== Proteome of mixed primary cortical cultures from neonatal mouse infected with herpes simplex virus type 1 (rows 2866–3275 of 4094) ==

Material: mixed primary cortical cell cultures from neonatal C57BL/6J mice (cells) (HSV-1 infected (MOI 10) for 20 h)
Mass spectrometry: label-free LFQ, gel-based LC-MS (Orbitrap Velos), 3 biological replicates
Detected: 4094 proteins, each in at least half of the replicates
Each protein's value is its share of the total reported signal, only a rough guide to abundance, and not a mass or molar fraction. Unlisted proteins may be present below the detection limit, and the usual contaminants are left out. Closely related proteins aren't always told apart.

gene_name	accession	abundance (ppm)
Tmed1	Q3V009	8.5
Trrap	Q80YV3	8.5
Psmb9	P28076	8.4
Emc10	Q3TAS6	8.4
Ssu72	Q9CY97	8.4
Chp1	P61022	8.4
Uba5	Q8VE47	8.4
Cdk6	Q64261	8.4
Tex10	Q3URQ0	8.4
Mtif2	Q91YJ5	8.3
Abi2	P62484	8.3
Vps13c	Q8BX70	8.3
Mrpl43	Q99N89	8.3
Camkv	Q3UHL1	8.3
Nedd4l	Q8CFI0	8.3
Ppp6r1	Q7TSI3	8.3
Syap1	Q9D5V6	8.3
Arhgef2	Q60875	8.3
Nup58	Q8R332	8.3
Rfc3	Q8R323	8.3
Niban2	Q8R1F1	8.2
Kgd4	Q9CQX8	8.2
Vps35l	Q8BWQ6	8.2
Exosc1	Q9DAA6	8.2
Herc4	Q6PAV2	8.2
Tsr2	Q8C8T8	8.2
Nfyc	P70353	8.2
Acsf3	Q3URE1	8.2
Pelo	Q80X73	8.2
Eif2b4	Q61749	8.2
Ldb1	P70662	8.2
Aamp	Q3TJ22	8.2
Arpc1b	Q9WV32	8.2
Amz2	Q400C8	8.2
Ankrd44	B2RXR6	8.2
H2-D1/H2-Q8/H2-Q7/…	P01899	8.2
Denr	Q9CQJ6	8.1
Epb41l1	Q9Z2H5	8.1
Ncdn	Q9Z0E0	8.1
Commd7	Q8BG94	8.1
Lsamp	Q8BLK3	8.1
Snf8	Q9CZ28	8.1
Tbck	Q8BM85	8
Ptpn1	P35821	8
Lnpk	Q7TQ95	8
Chtop	Q9CY57	8
Ubqln4	Q99NB8	8
Ube4a	E9Q735	8
Stag1	Q9D3E6	8
Supv3l1	Q80YD1	8
Gabpa	Q00422	8
Smad4	P97471	8
Lyplal1	Q3UFF7	7.9
Commd2	Q8BXC6	7.9
Parva	Q9EPC1	7.9
Ccdc51	Q3URS9	7.9
Tor1a	Q9ER39	7.9
Pdcl3	Q8BVF2	7.9
Itgb5	O70309	7.9
Higd1a	Q9JLR9	7.9
Abhd14b	Q8VCR7	7.9
Bud31	Q6PGH1	7.9
Kiaa2013	Q91X21	7.8
Dmap1	Q9JI44	7.8
Afap1l2	Q5DTU0	7.8
Ifitm3	Q9CQW9	7.8
Dpp10	Q6NXK7	7.8
Hspa14	Q99M31	7.8
Tex264	E9Q137	7.8
Lbr	Q3U9G9	7.8
Ciapin1	Q8WTY4	7.8
Edil3	O35474	7.8
Mocs3	A2BDX3	7.8
Dhrs7	Q9CXR1	7.8
Arfgap2	Q99K28	7.8
Mrpl46	Q9EQI8	7.8
Thoc3	Q8VE80	7.7
Ntrk2	P15209	7.7
Qpctl	Q8BH73	7.7
Atp6v1g2	Q9WTT4	7.7
Bag1	Q60739	7.7
Sec61g	P60060	7.7
Eif2b3	B1AUN3	7.6
Rfk	Q8CFV9	7.6
Mapk14	P47811	7.6
Eogt	Q8BYW9	7.6
Pip4p1	Q3TWL2	7.6
Wdr35	Q8BND3	7.6
Trp53i11	Q4QQM4	7.6
Plpp3	Q99JY8	7.6
Kyat1	Q8BTY1	7.6
Ksr1	Q61097	7.5
Trim3	Q9R1R2	7.5
Galnt1	O08912	7.5
Mrpl22	Q8BU88	7.5
Hdhd3	Q9CYW4	7.5
Exoc2	Q9D4H1	7.5
Homer1	Q9Z2Y3	7.5
Yrdc	Q3U5F4	7.5
Ptpra	P18052	7.5
Pls1	Q3V0K9	7.5
Asf1a	Q9CQE6	7.5
Ndc1	Q8VCB1	7.5
Ppil4	Q9CXG3	7.5
Slc6a11	P31650	7.4
Acyp2	P56375	7.4
Eef1akmt2	Q9D853	7.4
Pggt1b	Q8BUY9	7.4
Gipc1	Q9Z0G0	7.4
Cwc27	Q3TKY6	7.4
Kpna1	Q60960	7.4
Glmp	Q9JHJ3	7.4
Cavin1	O54724	7.4
Slc9a6	A1L3P4	7.4
Usp19	Q3UJD6	7.4
Ppox	P51175	7.3
Scai	Q8C8N2	7.3
Slc38a3	Q9DCP2	7.3
Naprt	Q8CC86	7.3
Commd6	Q3V4B5	7.3
Specc1l	Q2KN98	7.3
Pcyt2	Q922E4	7.3
Acad8	Q9D7B6	7.3
Sptlc1	O35704	7.3
Sez6l	Q6P1D5	7.3
Magi1	Q6RHR9	7.3
Zc3h7a	E9PWW6	7.3
Rnf114	Q9ET26	7.2
Dtd2	Q8BHA3	7.2
Rdh13	Q8CEE7	7.2
Gtf2e1	Q9D0D5	7.2
Pacs2	Q3V3Q7	7.2
Prkca	P20444	7.2
Ifih1	Q8R5F7	7.2
Gtf3c3	Q3TMP1	7.2
Dtymk	P97930	7.2
Rab22a	P35285	7.1
Sts	P50427	7.1
Mrps5	Q99N87	7.1
Lrch2	Q3UMG5	7.1
Slc33a1	Q99J27	7.1
Mesd	Q9ERE7	7.1
Ldah	Q8BVA5	7.1
Clstn1	Q9EPL2	7
Ctnnd2	O35927	7
Satb2	Q8VI24	7
Pecr	Q99MZ7	7
Renbp	P82343	7
Slc6a1	P31648	7
Oxsm	Q9D404	7
Brk1	Q91VR8	7
Eif1b	Q9CXU9	7
Tmem14c	Q9CQN6	7
Clcc1	Q99LI2	7
Lima1	Q9ERG0	6.9
Msi1	Q61474	6.9
Xrcc1	Q60596	6.9
Mgat5	Q8R4G6	6.9
Tprkb	Q8QZZ7	6.9
Dhps	Q3TXU5	6.9
Bag2	Q91YN9	6.9
Sema4g	Q9WUH7	6.9
Itga2	Q62469	6.9
Hip1r	Q9JKY5	6.9
Mvb12b	Q6KAU4	6.9
Rtf1	A2AQ19	6.9
Slc35b2	Q91ZN5	6.9
Ahsa2	Q8N9S3	6.9
Znrd2	P56873	6.8
Hypk	Q9CR41	6.8
Champ1	Q8K327	6.8
Sco1	Q5SUC9	6.8
Adam10	O35598	6.8
Rbm17	Q8JZX4	6.8
Kif3b	Q61771	6.8
Arhgap12	Q8C0D4	6.8
Smap2	Q7TN29	6.8
Tapbp	Q9R233	6.7
Lig1	P37913	6.7
Eif2b5	Q8CHW4	6.7
Tbcel	Q8C5W3	6.7
Gcc2	Q8CHG3	6.7
Iqgap3	F8VQ29	6.6
Smpd4	Q6ZPR5	6.6
Aif1l	Q9EQX4	6.6
Rab32	Q9CZE3	6.6
Bacc1	Q9DCT6	6.6
Ppie	Q9QZH3	6.6
Ilvbl	Q8BU33	6.6
Syt6	Q9R0N8	6.6
Nrbp2	Q91V36	6.6
Fah	P35505	6.6
Ttl	P38585	6.6
Ilkap	Q8R0F6	6.6
Rnaseh2a	Q9CWY8	6.6
Dym	Q8CHY3	6.6
Sypl1	O09117	6.6
Mrpl48	Q8JZS9	6.6
Prkag1	O54950	6.6
Paox	Q8C0L6	6.6
Qsox2	Q3TMX7	6.5
Yme1l1	O88967	6.5
Fuca1	Q99LJ1	6.5
Lgals3bp	Q07797	6.5
Camk1	Q91YS8	6.5
Timm29	Q8BGX2	6.5
Mrpl17	Q9D8P4	6.5
Zdhhc17	Q80TN5	6.5
Setd3	Q91WC0	6.5
Mark3	Q03141	6.5
Smim7	Q5RKS2	6.5
Capg	P24452	6.5
Rhog	P84096	6.5
Ggct	Q9D7X8	6.5
Tubgcp3	P58854	6.5
Kctd17	E0CZ97	6.5
Tceal5	Q8CCT4	6.5
Calb1	P12658	6.4
Sqstm1	Q64337	6.4
Apba1	B2RUJ5	6.4
Meis2/Meis1	P97367	6.4
Zc3h15	Q3TIV5	6.4
Rprd1a	Q8VDS4	6.4
Rps27l	Q6ZWY3	6.3
Dhcr7	O88455	6.3
Clu	Q06890	6.3
Washc4	Q3UMB9	6.3
Arpin	Q9D0A3	6.3
Rab12	P35283	6.3
Gtf2f2	Q8R0A0	6.3
Polr2d	Q9D7M8	6.3
Anapc2	Q8BZQ7	6.3
Zmiz1	Q6P1E1	6.3
Epn2	Q8CHU3	6.3
Lamc1	P02468	6.3
Pde1b	Q01065	6.2
Fndc3a	Q8BX90	6.2
Mcat	Q8R3F5	6.2
Cdh10	P70408	6.2
Synpr	Q8BGN8	6.2
Dars2	Q8BIP0	6.2
Akt3	Q9WUA6	6.2
Polr2l	P62876	6.2
Rpa2	Q62193	6.2
Brd4	Q9ESU6	6.2
Pi4k2a	Q2TBE6	6.2
Ube2j1	Q9JJZ4	6.2
Otud6b	Q8K2H2	6.2
Nemf	Q8CCP0	6.2
Kdm2a	P59997	6.2
Ptprf	A2A8L5	6.2
Rusf1	Q91W34	6.1
Get1	Q8K0D7	6.1
Hint3	Q9CPS6	6.1
Bace1	P56818	6.1
Ephb2	P54763	6.1
Ints11	Q9CWS4	6.1
Fam91a1	Q3UVG3	6.1
Sidt2	Q8CIF6	6.1
Stx6	Q9JKK1	6.1
Itga1	Q3V3R4	6
Rnaseh2b	Q80ZV0	6
Wwox	Q91WL8	6
Rfc4	Q99J62	6
Impdh1	P50096	6
Comtd1	Q8BIG7	6
Aldh1b1	Q9CZS1	6
Map2k6	P70236	6
Hemk2	Q6SKR2	6
Map7d1	A2AJI0	6
Mrpl18	Q9CQL5	6
Sec61a2	Q9JLR1	6
Sh3gl1	Q62419	6
Rap1a	P62835	6
Ubxn4	Q8VCH8	6
Map3k20	Q9ESL4	6
Cbfb	Q08024	5.9
Ero1a	Q8R180	5.9
Ncbp2	Q9CQ49	5.9
Eef1akmt1	Q9CY45	5.9
Dctn5	Q9QZB9	5.9
Exosc10	P56960	5.9
Lsm1	Q8VC85	5.9
Entpd6	Q3U0P5	5.9
Snrpc	Q62241	5.9
Terf2ip	Q91VL8	5.9
Abcf3	Q8K268	5.9
Grsf1	Q8C5Q4	5.9
Ergic2	Q9CR89	5.9
Rps6ka3	P18654	5.9
Nhlrc2	Q8BZW8	5.9
Esyt2	Q3TZZ7	5.9
Mipep	A6H611	5.9
Prmt3	Q922H1	5.8
Dr1	Q91WV0	5.8
Tbc1d9b	Q5SVR0	5.8
Exoc1	Q8R3S6	5.8
Shoc2	O88520	5.8
Syn2	Q64332	5.8
Pvr	Q8K094	5.8
Wtap	Q9ER69	5.8
Smc6	Q924W5	5.7
Sorbs1	Q62417	5.7
Ttc9	Q3V038	5.7
Polb	Q8K409	5.7
Atg5	Q99J83	5.7
Vamp7	P70280	5.7
Ubr7	Q8BU04	5.7
Atg2b	Q80XK6	5.7
Ttc5	Q99LG4	5.7
Tmcc1	Q69ZZ6	5.7
Mrpl20	Q9CQL4	5.7
Nup37	Q9CWU9	5.6
Wdr91	Q7TMQ7	5.6
Ppm1f	Q8CGA0	5.6
Trim25	Q61510	5.6
Alg5	Q9DB25	5.6
Nudt4	Q8R2U6	5.6
Ctcf	Q61164	5.6
Mcmbp	Q8R3C0	5.6
Gng7	Q61016	5.6
Fam210b	Q9D8B6	5.6
Rhot2	Q8JZN7	5.6
Rsph9	Q9D9V4	5.6
Exoc3	Q6KAR6	5.6
Srrm1	Q52KI8	5.5
Ttc1	Q91Z38	5.5
Nudcd2	Q9CQ48	5.5
Phkb	Q7TSH2	5.5
Sin3a	Q60520	5.5
Nop10	Q9CQS2	5.5
Mindy1	Q76LS9	5.5
Manbal	Q9D8X0	5.5
Natd1	Q9DBW3	5.5
Tfcp2	Q9ERA0	5.5
Cachd1	Q6PDJ1	5.5
Scyl2	Q8CFE4	5.5
Akap12	Q9WTQ5	5.5
Nell2	Q61220	5.4
Ggact	Q923B0	5.4
Mad2l1	Q9Z1B5	5.4
Rtn4ip1	Q924D0	5.4
Rnaseh2c	Q9CQ18	5.4
Coq7	P97478	5.4
Akap8	Q9DBR0	5.4
Pals1	Q9JLB2	5.4
Rbm6	Q3ULB0	5.4
Wdr36	Q3TA68	5.4
Avl9	Q80U56	5.4
Vat1l	Q80TB8	5.4
Pycr1	Q922W5	5.3
Nkx3-2	P97503	5.3
Tyms	P07607	5.3
Tnc	Q80YX1	5.3
Ap3m2	Q8R2R9	5.3
Epb41	P48193	5.3
Elp2	Q91WG4	5.3
H2-K1	P01901	5.3
Zw10	O54692	5.3
Nudt14	Q9D142	5.3
Rasa3	Q60790	5.3
Kidins220	E9Q9B7	5.3
Hexim1	Q8R409	5.3
Slmap	Q3URD3	5.3
Clpb	Q60649	5.3
Akt1	P31750	5.3
Ca8	P28651	5.2
Pqbp1	Q91VJ5	5.2
Ift122	Q6NWV3	5.2
Swap70	Q6A028	5.2
Tmtc3	Q8BRH0	5.2
Ube3c	Q80U95	5.2
Dpcd	Q8BPA8	5.2
Trmt1l	A2RSY6	5.2
Ufsp2	Q99K23	5.2
Ppig	A2AR02	5.2
Bcas1	Q80YN3	5.2
Als2	Q920R0	5.2
Pip4k2c	Q91XU3	5.2
Ece1	Q4PZA2	5.2
Mavs	Q8VCF0	5.2
Snap23	O09044	5.2
Suox	Q8R086	5.2
Atp2b2	Q9R0K7	5.1
Mrps21	P58059	5.1
Cd2bp2	Q9CWK3	5.1
Vps37c	Q8R105	5.1
Trmt61a	Q80XC2	5.1
Fadd	Q61160	5.1
Isoc2a	P85094	5.1
Ikbkb	O88351	5.1
Tcp11l1	Q8BTG3	5.1
Pdp1	Q3UV70	5.1
Nle1	Q8VEJ4	5.1
Agpat4	Q8K4X7	5.1
Trmt6	Q8CE96	5.1
Btd	Q8CIF4	5.1
Nup62	Q63850	5.1
Pcbd1	P61458	5.1
Slirp	Q9D8T7	5
Arih2	Q9Z1K6	5
Galc	P54818	5
Acad10	Q8K370	5
Stard3nl	Q9DCI3	5
Serhl	Q9EPB5	5
Ddi2	A2ADY9	5
Spg21	Q9CQC8	5
Gng10	Q9CXP8	5
Babam2	Q8K3W0	5
Jpt2	Q6PGH2	5